**Chlorocebus sabaeus TBC1D1 (TBC1 domain family member 1)**

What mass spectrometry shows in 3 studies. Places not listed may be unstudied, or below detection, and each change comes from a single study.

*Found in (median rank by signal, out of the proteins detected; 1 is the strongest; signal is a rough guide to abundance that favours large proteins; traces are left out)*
• Vero E6 cells | rank 3000 of 5100 (2 studies, 2400 to 3700)
• Vero E6 cells (Chlorocebus sabaeus with Severe acute respiratory syndrome coronavirus 2) | rank 3100 of 5200 (2 studies, 2600 to 3500)
• COS-7 cells | rank 4500 of 7900 (1 study)